**Urocanic acid**

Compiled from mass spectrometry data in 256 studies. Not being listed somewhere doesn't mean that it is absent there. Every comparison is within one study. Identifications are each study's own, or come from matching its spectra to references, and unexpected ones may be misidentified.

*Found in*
- blood plasma (Homo sapiens): 20 studies
- blood serum (Mus musculus): 19 studies
- feces (Homo sapiens): 15 studies
- blood serum (Homo sapiens): 15 studies
- urine (Homo sapiens): 11 studies
- blood plasma (Mus musculus): 11 studies
- feces (Mus musculus): 11 studies
- liver (Mus musculus): 11 studies
- cecal contents (Mus musculus): 8 studies
- saliva (Homo sapiens): 5 studies
- K562 cells (Homo sapiens): 5 studies
- stool (Homo sapiens): 4 studies
- gastrocnemius muscle (Mus musculus): 4 studies
- kidney (Mus musculus): 4 studies
- heart (Mus musculus): 4 studies
- retina (Mus musculus): 3 studies
- small intestine contents (Mus musculus): 3 studies
- cecum (Mus musculus): 3 studies
- CD8 T cells (Mus musculus): 3 studies
- urine (Mus musculus): 3 studies
- cerebrospinal fluid (Mus musculus): 3 studies
- feces (microbial community with Homo sapiens): 3 studies
- uterine fluid (Bos taurus): 2 studies
- blood serum (Canis lupus familiaris): 2 studies
- larva (Danio rerio): 2 studies
- cultured cells (Fusobacterium nucleatum): 2 studies
- liver (Homo sapiens): 2 studies
- fibroblasts (Homo sapiens): 2 studies
- lung (Mus musculus): 2 studies
- cecal contents (Mus musculus with Clostridium sporogenes): 2 studies
- feces (Mus musculus with Clostridium sporogenes): 2 studies
- colon contents (Mus musculus): 2 studies
- frontal cortex (Mus musculus): 2 studies
- feces (Rattus norvegicus): 2 studies
- blood plasma (Rattus norvegicus): 2 studies
- cultured cells (Bacteria): 1 study
- cultured cells (Bacteroides fragilis): 1 study
- cultured cells (Bacteroides thetaiotaomicron): 1 study
- edible part (Beta vulgaris): 1 study
- ground meat (Bos taurus): 1 study
- blood plasma (Bos taurus): 1 study
- whole animal (Caenorhabditis elegans): 1 study
- cultured cells (Candida albicans): 1 study
- duodenum (Canis lupus familiaris): 1 study
- ileum (Canis lupus familiaris): 1 study
- colon (Canis lupus familiaris): 1 study
- rectum (Canis lupus familiaris): 1 study
- blood plasma (Canis lupus familiaris): 1 study
- feces (Canis lupus familiaris): 1 study
- blood plasma (Capra hircus): 1 study
- milk (Capra hircus): 1 study
- hemolymph (Cherax tenuimanus): 1 study
- root (Cynodon transvaalensis with Belonolaimus longicaudatus): 1 study
- brain (Danio rerio): 1 study
- eye (Danio rerio): 1 study
- fin (Danio rerio): 1 study
- heart (Danio rerio): 1 study
- intestine (Danio rerio): 1 study
- liver (Danio rerio): 1 study
- muscle (Danio rerio): 1 study
- blood serum (Danio rerio): 1 study
- edible part (Daucus carota): 1 study
- head (Drosophila melanogaster): 1 study
- fruit (Eriobotrya japonica): 1 study
- feces (Felis catus): 1 study
- latex (Hevea brasiliensis): 1 study
- tibia (Homo sapiens): 1 study
- meconium (Homo sapiens): 1 study
- vaginal fluid (Homo sapiens): 1 study
- pancreas (Homo sapiens): 1 study
- scalp (Homo sapiens): 1 study
- glioblastoma stem cells (Homo sapiens): 1 study
- AML cell lines (Homo sapiens): 1 study
- keratinocytes (Homo sapiens): 1 study
- sputum (Homo sapiens): 1 study
- pluripotent stem cells (Homo sapiens): 1 study
- breast milk (Homo sapiens): 1 study
- blood serum (Homo sapiens with Plasmodium falciparum): 1 study
- jejunum lumen (Homo sapiens): 1 study
- HOG cells (Homo sapiens): 1 study
- thyroid (Homo sapiens): 1 study
- UOK262 cells (Homo sapiens): 1 study
- amniotic fluid (Homo sapiens): 1 study
- colorectal cancer cells (Homo sapiens): 1 study
- esophagus (Homo sapiens): 1 study
- primary tumor (Homo sapiens): 1 study
- metastatic tumor (Homo sapiens): 1 study
- HEK293 cells (Homo sapiens): 1 study
- A549 cells (Homo sapiens): 1 study
- vitreous humor (Homo sapiens): 1 study
- natural killer cells (Homo sapiens): 1 study
- IMR-90 cells (Homo sapiens): 1 study
- HEK293T cells (Homo sapiens): 1 study
- clear cell renal cell carcinoma (Homo sapiens): 1 study
- kidney (Homo sapiens): 1 study
- iPSC-derived forebrain neurons (Homo sapiens): 1 study
- SEM cells from CNS (Homo sapiens): 1 study
- SEM cells (Homo sapiens): 1 study
- edible part (Lactuca sativa): 1 study
- edible part (Malus domestica): 1 study
- cecal contents (Mesocricetus auratus): 1 study
- gut (Mus musculus): 1 study
- footpad (Mus musculus with Leishmania major): 1 study
- whole body (Mus musculus): 1 study
- foot (Mus musculus): 1 study
- bronchoalveolar lavage fluid (Mus musculus): 1 study
- small intestinal content (Mus musculus): 1 study
- mouse samples (Mus musculus): 1 study
- whole animal (Mus musculus): 1 study
- bone marrow (Mus musculus): 1 study
- feces (Mus musculus with Bacteroides acidifaciens): 1 study
- feces (Mus musculus with Clostridia): 1 study
- feces (Mus musculus with Escherichia coli): 1 study
- cecal contents (Mus musculus with Clostridioides difficile): 1 study
- tumor interstitial fluid (Mus musculus): 1 study
- brain (Mus musculus): 1 study
- skeletal muscle (Mus musculus): 1 study
- soft tissue sarcoma (Mus musculus): 1 study
- cecal contents (Mus musculus with Bacteroides thetaiotaomicron with Clostridium sporogenes with Escherichia coli): 1 study
- cecal contents (Mus musculus with Bacteroides thetaiotaomicron with Clostridium sporogenes with Escherichia coli with Clostridioides difficile): 1 study
- cecal contents (Mus musculus with Bacteroides thetaiotaomicron with Collinsella aerofaciens with Eubacterium rectale with Parabacteroides distasonis with Edwardsiella tarda): 1 study
- cecal contents (Mus musculus with Bacteroides thetaiotaomicron with Collinsella aerofaciens with Eubacterium rectale with Parabacteroides distasonis with Edwardsiella tarda with Clostridium sporogenes): 1 study
- cecal contents (Mus musculus with Bacteroides thetaiotaomicron): 1 study
- feces (Mus musculus with Bacteroides thetaiotaomicron with Collinsella aerofaciens with Eubacterium rectale with Parabacteroides distasonis with Edwardsiella tarda): 1 study
- feces (Mus musculus with Bacteroides thetaiotaomicron with Collinsella aerofaciens with Eubacterium rectale with Parabacteroides distasonis with Edwardsiella tarda with Clostridium sporogenes): 1 study
- feces (Mus musculus with Bacteroides thetaiotaomicron): 1 study
- blood serum (Mus musculus with Anaerostipes sp.): 1 study
- blood serum (Mus musculus with Citrobacter portucalensis): 1 study
- urine (Mus musculus with Bacteroides thetaiotaomicron with Collinsella aerofaciens with Eubacterium rectale with Parabacteroides distasonis with Edwardsiella tarda): 1 study
- urine (Mus musculus with Bacteroides thetaiotaomicron with Collinsella aerofaciens with Eubacterium rectale with Parabacteroides distasonis with Edwardsiella tarda with Clostridium sporogenes): 1 study
- urine (Mus musculus with Bacteroides thetaiotaomicron): 1 study
- urine (Mus musculus with Clostridium sporogenes): 1 study
- urine (Mus musculus with Anaerostipes sp.): 1 study
- urine (Mus musculus with Citrobacter portucalensis): 1 study
- retinal pigment epithelium (Mus musculus): 1 study
- cecum (Mus musculus with Escherichia coli): 1 study
- cecum (Mus musculus with microbial community): 1 study
- Fh1fl/fl cells (Mus musculus): 1 study
- Fh1-/- cells (Mus musculus): 1 study
- mesenchymal stem cells (Mus musculus): 1 study
- spleen (Mus musculus): 1 study
- cecal contents (Mus musculus with Eggerthella lenta): 1 study
- large intestine contents (Mus musculus): 1 study
- large intestine contents (Mus musculus with Eggerthella lenta): 1 study
- small intestine contents (Mus musculus with Eggerthella lenta): 1 study
- choroid plexus (Mus musculus): 1 study
- MEL cells (Mus musculus): 1 study
- colon mucosa (Mus musculus): 1 study
- stomach contents (Mus musculus): 1 study
- proximal small intestine contents (Mus musculus): 1 study
- mid small intestine contents (Mus musculus): 1 study
- distal small intestine contents (Mus musculus): 1 study
- white adipose tissue (Mus musculus): 1 study
- hippocampus (Mus musculus): 1 study
- cerebral cortex (Mus musculus): 1 study
- extensor digitorum longus muscle (Mus musculus): 1 study
- soleus muscle (Mus musculus): 1 study
- lung tumor-derived cell lines (Mus musculus): 1 study
- MPNST cell lines (Mus musculus): 1 study
- natural killer cells (Mus musculus): 1 study
- CD4+ T cells (Mus musculus): 1 study
- astrocytes (Mus musculus): 1 study
- splenic Tfh cells (Mus musculus): 1 study
- edible part (Ocimum basilicum): 1 study
- ear (Oryctolagus cuniculus): 1 study
- rumen fluid (Ovis aries): 1 study
- cultured cells (Porphyromonas gingivalis): 1 study
- edible part (Prunus persica): 1 study
- cultured cells (Pseudomonas aeruginosa): 1 study
- edible part (Pyrus communis): 1 study
- blood serum (Rattus norvegicus): 1 study
- brain (Rattus norvegicus): 1 study
- hippocampus (Rattus norvegicus): 1 study
- cortex (Rattus norvegicus): 1 study
- hypothalamus (Rattus norvegicus): 1 study
- gastrocnemius muscle (Rattus norvegicus): 1 study
- skeletal muscle (vastus lateralis) (Rattus norvegicus): 1 study
- heart (Rattus norvegicus): 1 study
- kidney (Rattus norvegicus): 1 study
- adrenal gland (Rattus norvegicus): 1 study
- colon (Rattus norvegicus): 1 study
- spleen (Rattus norvegicus): 1 study
- ovary (Rattus norvegicus): 1 study
- lung (Rattus norvegicus): 1 study
- small intestine (Rattus norvegicus): 1 study
- liver (Rattus norvegicus): 1 study
- brown adipose tissue (Rattus norvegicus): 1 study
- white adipose tissue (Rattus norvegicus): 1 study
- vena cava (Rattus norvegicus): 1 study
- urine (Rattus norvegicus): 1 study
- cerebrospinal fluid (Rattus norvegicus): 1 study
- cerebral cortex (Rattus norvegicus): 1 study
- adult female worms (Schistosoma mansoni): 1 study
- edible part (Spinacia oleracea): 1 study
- cultured cells (Streptomyces nojiriensis): 1 study
- feces (Sus scrofa): 1 study
- feces (Sus scrofa with Escherichia coli): 1 study
- blood plasma (Tamiasciurus hudsonicus): 1 study
- cultured cells (Trypanosoma brucei brucei): 1 study
- cultured cells (Veillonella parvula): 1 study
- cultured cells (Vibrio cholerae): 1 study
- kernel (Zea mays): 1 study
- gut (microbial community with Mus musculus): 1 study
- small intestine contents (microbial community with Mus musculus): 1 study
- soil (microbial community): 1 study
- sewage sludge (microbial community): 1 study
- built environment surfaces (microbial community): 1 study
- stromatolite mat (microbial community): 1 study
- dental plaque (microbial community with Homo sapiens): 1 study
- feces (microbial community with Mus musculus): 1 study
- feces (microbial community with Canis lupus familiaris): 1 study
- small intestine lumen (microbial community with Homo sapiens): 1 study
- stool (microbial community with Homo sapiens): 1 study
- cultured cells (unidentified bacterium (cheese culture strain JB182)): 1 study

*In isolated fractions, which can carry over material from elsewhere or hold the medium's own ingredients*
- egg, polar extract (Apis mellifera): 1 study
- cultured cells, culture medium (Blautia coccoides): 1 study
- cultured cells, culture medium (Eggerthella lenta): 1 study
- breast milk, fat fraction (Homo sapiens): 1 study
- breast milk, skim fraction (Homo sapiens): 1 study
- HT-29 cells, culture medium (Homo sapiens): 1 study
- Caco-2 cells, culture medium (Homo sapiens): 1 study
- culture medium (Homo sapiens): 1 study
- mesenchymal stem cells, cytosol (Mus musculus): 1 study
- mesenchymal stem cells, mitochondria (Mus musculus): 1 study
- culture medium (Mus musculus): 1 study
- cultured cells, culture medium (Veillonella parvula): 1 study
- reactor water, culture medium (microbial community): 1 study

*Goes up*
- low-dose glucagon infusion 4 h vs before infusion, in blood plasma of healthy adults with overweight or obesity: 1.7× (n=11)
- TgLC vs TgL mice after tamoxifen, both fed, in serum of adult mice: 1.7× (n=4)
- cecal ligation and puncture vs sham surgery, both gavaged with 13C-serine, in serum of adult mice after cecal ligation and puncture vs serum of adult mice after sham surgery: 19× (n=4)
- streptomycin treatment vs untreated, in cecal contents of adult C57BL/6 mice: 33× (n=4)
- DSS colitis (1.5% DSS for 5 days) vs control, in cecal contents of C57BL/6 mice: 23× (n=5)
- five-member bacterial community vs germ-free, in cecal contents of adult male Swiss Webster mice: 3.5× (n=9)
- six-member bacterial community vs germ-free, in cecal contents of adult male Swiss Webster mice: 4.7× (n=9)
- Bacteroides thetaiotaomicron mono-colonization vs germ-free, in cecal contents of adult male Swiss Webster mice: 5.6× (n=4)
- SPF microbiota colonization vs germ-free, in cecum content of 12-week-old mice: 7× (n=7)
- post-stroke depression model vs sham operation, in brain cortex of rats: 1.6× (n=6)
- LPM virulence-inducing medium (4 h) vs LB rich medium, in Salmonella Typhimurium ATCC 14028 cells grown in Luria-Bertani medium: 2.2× (n=3)
- LPM virulence-inducing medium (20 h) vs LB rich medium, in Salmonella Typhimurium ATCC 14028 cells grown in Luria-Bertani medium: 1.9× (n=3)
- Blautia coccoides culture vs uninoculated medium, in culture supernatant of Blautia coccoides grown anaerobically in modified BHI broth vs uninoculated modified BHI broth processed like culture supernatants: 41× (n=4)
- lactate plus nitrate vs lactate alone, in spent culture medium of Veillonella parvula grown anaerobically in SK medium: 1.9× (n=3)
- amoxicillin vs vehicle, in luminal contents of the distal small intestine of C57BL/6 mice: 3× (n=6)
- Bacteroides acidifaciens colonization vs germ-free, in feces of germ-free C57BL/6 mice: 3.5× (n=4)
- six-member bacterial community vs germ-free, in feces of adult male Swiss Webster mice: 3.7× (n=3)
- Bacteroides thetaiotaomicron mono-colonization vs germ-free, in feces of adult male Swiss Webster mice: 7.7× (n=4)
- Clostridium sporogenes mono-colonization vs germ-free, in feces of adult male Swiss Webster mice: 1.6× (n=4)
- week 2 vs week 1 after diagnosis, in stool of people with primary Clostridioides difficile infection: 1.8× (n=46)
- week 4 vs week 1 after diagnosis, in stool of people with primary Clostridioides difficile infection: 2.3× (n=36)
- specific pathogen free microbiota vs germ-free, in feces of adult male C57BL/6 mice: 10× (n=6)
- 20 nM vs 2000 nM folic acid for 48 h, in human K562 cells: 1.8× (n=3)
- prenatal rapamycin vs vehicle in Tsc1 knockout, in kidneys of newborn (P0) mice: 1.9× (n=5)
- ndufs2-/- vs wild type, in whole 7-day-old zebrafish larvae: 6.4× (n=3)
- GF109203X vs vehicle, both at 100 nM folic acid, in mouse erythroleukemia (MEL) cells: 8.7× (n=4)
- hypoxia vs normoxia, in bone marrow mesenchymal stem cells from mouse, commercially obtained, cultured: 2.6× (n=4)
- hypoxia vs normoxia, in mitochondrial fraction of mouse bone marrow mesenchymal stem cells, cultured: 3.6× (n=4)
- streptomycin treatment vs untreated, in lower small intestine contents of adult C57BL/6 mice: 9.3× (n=4)
- cows with metritis vs matched cows without metritis, on the day of metritis diagnosis, in uterine fluid of Holstein dairy cows: 3.6× (n=52)

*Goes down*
- bacteremia without sepsis vs ambulatory controls, in plasma from adult humans: 2.4× (n=18)
- cardiogenic shock vs ambulatory controls, in plasma from adult humans: 2.9× (n=19)
- Crohn disease vs non-IBD controls, in serum of adult people: 2.6× (n=20)
- Crohn disease vs ulcerative colitis, in serum of adult people: 2.5× (n=20)
- diabetic vs healthy, both fasted, in serum of pet dogs: 1.8× (n=9)
- metronidazole vs placebo, both on high-fat diet, in cecal contents of 129S1/SvImJ mice: 21× (n=4)
- vancomycin vs placebo, both on high-fat diet, in cecal contents of 129S1/SvImJ mice: 2.5× (n=4)
- metronidazole vs placebo, both on high-fat diet, in cecal contents of C57BL/6J mice: 84× (n=4)
- vancomycin vs placebo, both on high-fat diet, in cecal contents of C57BL/6J mice: 2.1× (n=4)
- 30 h after C. difficile challenge vs before challenge, in cecal content of cefoperazone-treated adult C57BL/6 mice: 7× (n=7)
- conventional microbiota vs germ-free, in cecal contents of adult male Swiss Webster mice: 3.7× (n=3)
- amoxicillin vs vehicle, in luminal contents of the cecum of C57BL/6 mice: 1.9× (n=6)
- fiber-rich vs fiber-free diet, both germ-free, in cecal contents of germ-free BALB/c mice: 1.8× (n=4)
- fiber-rich vs fiber-free diet, both colonized with 14SM, in cecal contents of BALB/c mice colonized with a 14-member synthetic human gut microbiota: 3.5× (n=4)
- 14SM colonization vs germ-free, both on fiber-free diet, in cecal contents of BALB/c mice colonized with a 14-member synthetic human gut microbiota vs cecal contents of germ-free BALB/c mice: 12× (n=4)
- 14SM colonization vs germ-free, both on fiber-rich diet, in cecal contents of BALB/c mice colonized with a 14-member synthetic human gut microbiota vs cecal contents of germ-free BALB/c mice: 22× (n=4)
- ceftolozane/tazobactam 4.5 g/day vs untreated, at 47 h, in culture supernatant of Pseudomonas aeruginosa CW41 in a hollow-fiber infection model: 4.3× (n=3)
- ceftolozane/tazobactam 9 g/day vs untreated, at 47 h, in culture supernatant of Pseudomonas aeruginosa CW41 in a hollow-fiber infection model: 6.2× (n=3)
- 48 h vs 6 h of growth in CHG medium, in anaerobic liquid cultures of Fusobacterium nucleatum (cells and medium): 17× (n=3)
- 48 h vs 6 h of growth in Gifu medium, in anaerobic liquid cultures of Fusobacterium nucleatum (cells and medium): 25× (n=3)
- 48 h vs 6 h of growth in Mega medium, in anaerobic liquid cultures of Fusobacterium nucleatum (cells and medium): 23× (n=3)
- clindamycin with placebo (end of 21-day treatment) vs baseline, in feces of healthy adult domestic shorthair research cats: 5.3× (n=4)
- clindamycin with synbiotic (end of 21-day treatment) vs baseline, in feces of healthy adult domestic shorthair research cats: 6.9× (n=7)
- Crohn's disease vs non-IBD controls, in human stool samples: 2.3× (n=56)
- 5 days low serum vs standard culture, patient fibroblasts, in cultured human fibroblasts from patients: 4.2× (n=7)
- 5 days low serum vs standard culture, control fibroblasts, in cultured human fibroblasts from patients: 4.2× (n=7)
- CHCHD10 S55L mutant vs wild type at 125 days, in heart tissue of mice: 2.1× (n=6)
- antimicrobials vs untreated control, in intestine of adult zebrafish: 2.7× (n=8)
- nephron progenitor Tsc1 knockout vs wild type, both vehicle, in kidneys of newborn (P0) mice: 1.7× (n=7)
- 100 nM folic acid for 4 days vs 2,000 nM folic acid, in mouse erythroleukemia (MEL) cells in culture: 2.9× (n=4)
- last week before death vs more than 12 weeks before death, in urine of patients with lung cancer: 2× (n=26)
- fasting for 4 hours vs fed ad libitum, in whole Caenorhabditis elegans worms: 2× (n=3)